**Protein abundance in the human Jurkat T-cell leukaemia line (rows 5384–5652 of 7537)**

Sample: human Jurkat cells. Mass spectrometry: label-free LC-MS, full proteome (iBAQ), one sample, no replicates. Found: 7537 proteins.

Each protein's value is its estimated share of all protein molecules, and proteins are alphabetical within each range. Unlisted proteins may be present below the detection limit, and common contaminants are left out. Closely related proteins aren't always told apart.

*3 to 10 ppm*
gene	accession	name
ABRAXAS1	Q6UWZ7	BRCA1-A complex subunit Abraxas 1
AFTPH	Q6ULP2	Aftiphilin
AIRIM	Q9NX04	AFG2-interacting ribosome maturation factor
ALDH1B1	P30837	Aldehyde dehydrogenase X, mitochondrial
ALG10/ALG10B	Q5BKT4	Dol-P-Glc:Glc(2)Man(9)GlcNAc(2)-PP-Dol alpha-1,2-glucosyltransferase
ALG2	Q9H553	Alpha-1,3/1,6-mannosyltransferase ALG2
ALKBH2	Q6NS38	DNA oxidative demethylase ALKBH2
AMACR	Q9UHK6	Alpha-methylacyl-CoA racemase
AMMECR1L	Q6DCA0	AMMECR1-like protein
ANKRD52	Q8NB46	Serine/threonine-protein phosphatase 6 regulatory ankyrin repeat subunit C
ANKZF1	Q9H8Y5	tRNA endonuclease ANKZF1
AP4M1	O00189	AP-4 complex subunit mu-1
AP4S1	Q9Y587	AP-4 complex subunit sigma-1
APLF	Q8IW19	Aprataxin and PNK-like factor
ARFRP1	Q13795	ADP-ribosylation factor-related protein 1
ARHGAP44	Q17R89	Rho GTPase-activating protein 44
ARHGAP5	Q13017	Rho GTPase-activating protein 5
ARHGAP8	P85298	Rho GTPase-activating protein 8
ATAD5	Q96QE3	ATPase family AAA domain-containing protein 5
ATP11C	Q8NB49	Phospholipid-transporting ATPase IG
ATP12A	P54707	Potassium-transporting ATPase alpha chain 2
ATP6V1F	Q16864	V-type proton ATPase subunit F
ATPAF2	Q8N5M1	ATP synthase mitochondrial F1 complex assembly factor 2
BAG1	Q99933	BAG family molecular chaperone regulator 1
BAG4	O95429	BAG family molecular chaperone regulator 4
BARD1	Q99728	BRCA1-associated RING domain protein 1
BEND3	Q5T5X7	BEN domain-containing protein 3
BRIP1	Q9BX63	Fanconi anemia group J protein
BSCL2	Q96G97	Seipin
BUB1	O43683	Mitotic checkpoint serine/threonine-protein kinase BUB1
C15orf39	Q6ZRI6	Uncharacterized protein C15orf39
C18orf21	Q32NC0	UPF0711 protein C18orf21
C3orf38	Q5JPI3	Uncharacterized protein C3orf38
C5orf24	Q7Z6I8	UPF0461 protein C5orf24
CABIN1	Q9Y6J0	Calcineurin-binding protein cabin-1
CACTIN	Q8WUQ7	Splicing factor Cactin
CALCOCO1	Q9P1Z2	Calcium-binding and coiled-coil domain-containing protein 1
CAMKMT	Q7Z624	Calmodulin-lysine N-methyltransferase
CASK	O14936	Peripheral plasma membrane protein CASK
CDC20	Q12834	Cell division cycle protein 20 homolog
CDC42BPA	Q5VT25	Serine/threonine-protein kinase MRCK alpha
CDK19	Q9BWU1	Cyclin-dependent kinase 19
CENPF	P49454	Centromere protein F
CEP76	Q8TAP6	Centrosomal protein of 76 kDa
CES3	Q6UWW8	Carboxylesterase 3
CFAP97	Q9P2B7	Cilia- and flagella-associated protein 97
CHD2	O14647	Chromodomain-helicase-DNA-binding protein 2
CHPT1	Q8WUD6	Cholinephosphotransferase 1
CPS1	P31327	Carbamoyl-phosphate synthase [ammonia], mitochondrial
CRELD1	Q96HD1	Protein disulfide isomerase CRELD1
CRTAP	O75718	Cartilage-associated protein
CSNK1G2	P78368	Casein kinase I isoform gamma-2
CSNK1G3	Q9Y6M4	Casein kinase I isoform gamma-3
CTBS	Q01459	Di-N-acetylchitobiase
CWC25	Q9NXE8	Pre-mRNA-splicing factor CWC25 homolog
CYP51A1	Q16850	Lanosterol 14-alpha demethylase
DAB2IP	Q5VWQ8	Disabled homolog 2-interacting protein
DCAF10	Q5QP82	DDB1- and CUL4-associated factor 10
DCAF15	Q66K64	DDB1- and CUL4-associated factor 15
DCX	O43602	Neuronal migration protein doublecortin
DDA1	Q9BW61	DET1- and DDB1-associated protein 1
DENND4A	Q7Z401	C-myc promoter-binding protein
DGAT1	O75907	Diacylglycerol O-acyltransferase 1
DGKQ	P52824	Diacylglycerol kinase theta
DICER1	Q9UPY3	Endoribonuclease Dicer
DIS3L	Q8TF46	DIS3-like exonuclease 1
DUS1L	Q6P1R4	tRNA-dihydrouridine(16/17) synthase [NAD(P)(+)]-like
DUSP23	Q9BVJ7	Dual specificity protein phosphatase 23
E2F3	O00716	Transcription factor E2F3
EEIG2	Q5T8I3	EEIG family member 2
EHMT2	Q96KQ7	Histone-lysine N-methyltransferase EHMT2
ELAPOR1	Q6UXG2	Endosome/lysosome-associated apoptosis and autophagy regulator 1
EPB41L5	Q9HCM4	Band 4.1-like protein 5
ESRP1	Q6NXG1	Epithelial splicing regulatory protein 1
EXD2	Q9NVH0	Exonuclease 3'-5' domain-containing protein 2
EZH2	Q15910	Histone-lysine N-methyltransferase EZH2
FAM124A	Q86V42	Protein FAM124A
FBXL15	Q9H469	F-box/LRR-repeat protein 15
FBXO46	Q6PJ61	F-box only protein 46
FBXW4	P57775	F-box/WD repeat-containing protein 4
FHOD1	Q9Y613	FH1/FH2 domain-containing protein 1
FIZ1	Q96SL8	Flt3-interacting zinc finger protein 1
FNDC3A	Q9Y2H6	Fibronectin type-III domain-containing protein 3A
FOXP4	Q8IVH2	Forkhead box protein P4
GABPB2	Q8TAK5	GA-binding protein subunit beta-2
GALM	Q96C23	Galactose mutarotase
GAS2L1	Q99501	GAS2-like protein 1
GDPGP1	Q6ZNW5	GDP-D-glucose phosphorylase 1
GHDC	Q8N2G8	GH3 domain-containing protein
GLE1	Q53GS7	mRNA export factor GLE1
GNA15	P30679	Guanine nucleotide-binding protein subunit alpha-15
GRN	P28799	Progranulin
GSTT2B/GSTT2	P0CG30	Glutathione S-transferase theta-2B
GTF2H1	P32780	General transcription factor IIH subunit 1
GTF2H2C/GTF2H2	Q6P1K8	General transcription factor IIH subunit 2-like protein
HEATR5B	Q9P2D3	HEAT repeat-containing protein 5B
HEATR6	Q6AI08	HEAT repeat-containing protein 6
HECTD4	Q9Y4D8	Probable E3 ubiquitin-protein ligase HECTD4
HEXIM2	Q96MH2	Protein HEXIM2
HLCS	P50747	Biotin--protein ligase
HMX3	A6NHT5	Homeobox protein HMX3
HRAS	P01112	GTPase HRas
HYCC2	Q8IXS8	Hyccin 2
ICAM1	P05362	Intercellular adhesion molecule 1
IDH3G	P51553	Isocitrate dehydrogenase [NAD] subunit gamma, mitochondrial
IFNGR1	P15260	Interferon gamma receptor 1
IGF1R	P08069	Insulin-like growth factor 1 receptor
IMPA2	O14732	Inositol monophosphatase 2
ITGB3	P05106	Integrin beta-3
ITPR2	Q14571	Inositol 1,4,5-trisphosphate-gated calcium channel ITPR2
KANK2	Q63ZY3	KN motif and ankyrin repeat domain-containing protein 2
KDM2B	Q8NHM5	Lysine-specific demethylase 2B
KIF1B	O60333	Kinesin-like protein KIF1B
L3MBTL2	Q969R5	Lethal(3)malignant brain tumor-like protein 2
LRR1	Q96L50	Leucine-rich repeat protein 1
LRRC8C	Q8TDW0	Volume-regulated anion channel subunit LRRC8C
MACO1	Q8N5G2	Macoilin
MALT1	Q9UDY8	Mucosa-associated lymphoid tissue lymphoma translocation protein 1
MAP2	P11137	Microtubule-associated protein 2
MAP3K4	Q9Y6R4	Mitogen-activated protein kinase kinase kinase 4
MAP3K7	O43318	Mitogen-activated protein kinase kinase kinase 7
MAU2	Q9Y6X3	MAU2 chromatid cohesion factor homolog
MED26	O95402	Mediator of RNA polymerase II transcription subunit 26
MEX3A	A1L020	RNA-binding protein MEX3A
MEX3D	Q86XN8	RNA-binding protein MEX3D
MFN2	O95140	Mitofusin-2
MFSD10	Q14728	Major facilitator superfamily domain-containing protein 10
MGST3	O14880	Glutathione S-transferase 3, mitochondrial
MKLN1	Q9UL63	Muskelin
MLLT11	Q13015	Protein AF1q
MLXIP	Q9HAP2	MLX-interacting protein
MOCS3	O95396	Adenylyltransferase and sulfurtransferase MOCS3
MORC2	Q9Y6X9	ATPase MORC2
MTHFSD	Q2M296	Methenyltetrahydrofolate synthase domain-containing protein
MVP	Q14764	Major vault protein
NAGA	P17050	Alpha-N-acetylgalactosaminidase
NCS1	P62166	Neuronal calcium sensor 1
NDN	Q99608	Necdin
NDOR1	Q9UHB4	NADPH-dependent diflavin oxidoreductase 1
NDUFAF6	Q330K2	NADH dehydrogenase (ubiquinone) complex I, assembly factor 6
NDUFAF8	A1L188	NADH dehydrogenase [ubiquinone] 1 alpha subcomplex assembly factor 8
NECAP1	Q8NC96	Adaptin ear-binding coat-associated protein 1
NEK4	P51957	Serine/threonine-protein kinase Nek4
NF2	P35240	Merlin
NFATC1	O95644	Nuclear factor of activated T-cells, cytoplasmic 1
NFATC2IP	Q8NCF5	NFATC2-interacting protein
NFIA	Q12857	Nuclear factor 1 A-type
NLRC3	Q7RTR2	NLR family CARD domain-containing protein 3
NME3	Q13232	Nucleoside diphosphate kinase 3
NOL11	Q9H8H0	Nucleolar protein 11
NOL4L	Q5JYC0	Nucleolar protein 4 like
NOL8	Q76FK4	Nucleolar protein 8
NT5DC3	Q86UY8	5'-nucleotidase domain-containing protein 3
NTAQ1	Q96HA8	Protein N-terminal glutamine amidohydrolase
OGFOD2	Q6N063	2-oxoglutarate and iron-dependent oxygenase domain-containing protein 2
OSBPL1A	Q9BXW6	Oxysterol-binding protein-related protein 1
OSTM1	Q86WC4	Osteopetrosis-associated transmembrane protein 1
OTUD5	Q96G74	OTU domain-containing protein 5
PAK1IP1	Q9NWT1	p21-activated protein kinase-interacting protein 1
PARL	Q9H300	Presenilin-associated rhomboid-like protein, mitochondrial
PARS2	Q7L3T8	Probable proline--tRNA ligase, mitochondrial
PCBP3	P57721	Poly(rC)-binding protein 3
PDCD11	Q14690	Protein RRP5 homolog
PDE4A	P27815	3',5'-cyclic-AMP phosphodiesterase 4A
PEX13	Q92968	Peroxisomal membrane protein PEX13
PHAF1	Q9BSU1	Phagosome assembly factor 1
PHYH	O14832	Phytanoyl-CoA dioxygenase, peroxisomal
PICK1	Q9NRD5	PRKCA-binding protein
PISD	Q9UG56	Phosphatidylserine decarboxylase proenzyme, mitochondrial
PLEKHA5	Q9HAU0	Pleckstrin homology domain-containing family A member 5
PLEKHG2	Q9H7P9	Pleckstrin homology domain-containing family G member 2
PMS1	P54277	PMS1 protein homolog 1
PNPLA8	Q9NP80	Calcium-independent phospholipase A2-gamma
POLE2	P56282	DNA polymerase epsilon subunit 2
POT1	Q9NUX5	Protection of telomeres protein 1
PPM1L	Q5SGD2	Protein phosphatase 1L
PPP3R1	P63098	Calcineurin subunit B type 1
PPTC7	Q8NI37	Protein phosphatase PTC7 homolog
PRR11	Q96HE9	Proline-rich protein 11
PSD3	Q9NYI0	PH and SEC7 domain-containing protein 3
PTGFRN	Q9P2B2	Prostaglandin F2 receptor negative regulator
PTPRE	P23469	Receptor-type tyrosine-protein phosphatase epsilon
PTPRF	P10586	Receptor-type tyrosine-protein phosphatase F
PUS7L	Q9H0K6	Pseudouridylate synthase PUS7L
RAB27B	O00194	Ras-related protein Rab-27B
RAB31	Q13636	Ras-related protein Rab-31
RAD51D	O75771	DNA repair protein RAD51 homolog 4
RAD54L	Q92698	DNA repair and recombination protein RAD54-like
RBL1	P28749	Retinoblastoma-like protein 1
RCE1	Q9Y256	CAAX prenyl protease 2
RIC1	Q4ADV7	Guanine nucleotide exchange factor subunit RIC1
RIGI	O95786	Antiviral innate immune response receptor RIG-I
RNF13	O43567	E3 ubiquitin-protein ligase RNF13
RNF2	Q99496	E3 ubiquitin-protein ligase RING2
RNF5	Q99942	E3 ubiquitin-protein ligase RNF5
RSL24D1	Q9UHA3	Probable ribosome biogenesis protein RLP24
SCAF11	Q99590	Protein SCAF11
SCAPER	Q9BY12	S phase cyclin A-associated protein in the endoplasmic reticulum
SCYL3	Q8IZE3	Protein-associating with the carboxyl-terminal domain of ezrin
SEMA4A	Q9H3S1	Semaphorin-4A
SENP1	Q9P0U3	Sentrin-specific protease 1
SETD2	Q9BYW2	Histone-lysine N-methyltransferase SETD2
SHCBP1	Q8NEM2	SHC SH2 domain-binding protein 1
SIDT2	Q8NBJ9	SID1 transmembrane family member 2
SLC19A2	O60779	Thiamine transporter 1
SLC25A25	Q6KCM7	Mitochondrial adenyl nucleotide antiporter SLC25A25
SLC25A46	Q96AG3	Mitochondrial outer membrane protein SLC25A46
SLC30A5	Q8TAD4	Proton-coupled zinc antiporter SLC30A5
SLC30A7	Q8NEW0	Zinc transporter 7
SLC30A9	Q6PML9	Proton-coupled zinc antiporter SLC30A9, mitochondrial
SLC35F2	Q8IXU6	Solute carrier family 35 member F2
SMG5	Q9UPR3	Nonsense-mediated mRNA decay factor SMG5
SMPD2	O60906	Sphingomyelin phosphodiesterase 2
SNTB1	Q13884	Beta-1-syntrophin
SNX29	Q8TEQ0	Sorting nexin-29
SPATS2	Q86XZ4	Spermatogenesis-associated serine-rich protein 2
SPICE1	Q8N0Z3	Spindle and centriole-associated protein 1
SPOUT1	Q5T280	28S rRNA (uridine-N(3))-methyltransferase
SRXN1	Q9BYN0	Sulfiredoxin-1
STIM2	Q9P246	Stromal interaction molecule 2
STK11	Q15831	Serine/threonine-protein kinase STK11
SUMF1	Q8NBK3	Formylglycine-generating enzyme
SURF1	Q15526	Surfeit locus protein 1
SYNJ1	O43426	Synaptojanin-1
TAF2	Q6P1X5	Transcription initiation factor TFIID subunit 2
TAMALIN	Q7Z6J2	Protein TAMALIN
TANC1	Q9C0D5	Protein TANC1
TAOK1	Q7L7X3	Serine/threonine-protein kinase TAO1
TARS3	A2RTX5	Threonine--tRNA ligase 2, cytoplasmic
TCF25	Q9BQ70	Ribosome quality control complex subunit TCF25
TECPR1	Q7Z6L1	Tectonin beta-propeller repeat-containing protein 1
TEX2	Q8IWB9	Testis-expressed protein 2
TGIF1	Q15583	Homeobox protein TGIF1
TMED5	Q9Y3A6	Transmembrane emp24 domain-containing protein 5
TMEM131L	A2VDJ0	Transmembrane protein 131-like
TMEM201	Q5SNT2	Transmembrane protein 201
TMEM209	Q96SK2	Transmembrane protein 209
TOMM40L	Q969M1	Mitochondrial import receptor subunit TOM40B
TOR1B	O14657	Torsin-1B
TRIM3	O75382	Tripartite motif-containing protein 3
TRIM32	Q13049	E3 ubiquitin-protein ligase TRIM32
TRIOBP	Q9H2D6	TRIO and F-actin-binding protein
TRIP10	Q15642	Cdc42-interacting protein 4
TSC1	Q92574	Hamartin
TXNL4B	Q9NX01	Thioredoxin-like protein 4B
TYK2	P29597	Non-receptor tyrosine-protein kinase TYK2
UBE2J2	Q8N2K1	Ubiquitin-conjugating enzyme E2 J2
UBIAD1	Q9Y5Z9	UbiA prenyltransferase domain-containing protein 1
UBR3	Q6ZT12	E3 ubiquitin-protein ligase UBR3
ULK1	O75385	Serine/threonine-protein kinase ULK1
USP20	Q9Y2K6	Ubiquitin carboxyl-terminal hydrolase 20
UTP14A	Q9BVJ6	U3 small nucleolar RNA-associated protein 14 homolog A
UTP4	Q969X6	U3 small nucleolar RNA-associated protein 4 homolog
WDR47	O94967	WD repeat-containing protein 47
WDR83	Q9BRX9	WD repeat domain-containing protein 83
WFS1	O76024	Wolframin
WRAP73	Q9P2S5	WD repeat-containing protein WRAP73
ZBED4	O75132	Zinc finger BED domain-containing protein 4
ZBTB12	Q9Y330	Zinc finger and BTB domain-containing protein 12
ZBTB24	O43167	Zinc finger and BTB domain-containing protein 24
ZC3H10	Q96K80	Zinc finger CCCH domain-containing protein 10
ZCCHC2	Q9C0B9	Zinc finger CCHC domain-containing protein 2
ZDHHC5	Q9C0B5	Palmitoyltransferase ZDHHC5
ZDHHC6	Q9H6R6	Palmitoyltransferase ZDHHC6
ZFP64	Q9NTW7	Zinc finger protein 64
ZFYVE16	Q7Z3T8	Zinc finger FYVE domain-containing protein 16
ZNF579	Q8NAF0	Zinc finger protein 579
ZNF76	P36508	Zinc finger protein 76
ZNF8	P17098	Zinc finger protein 8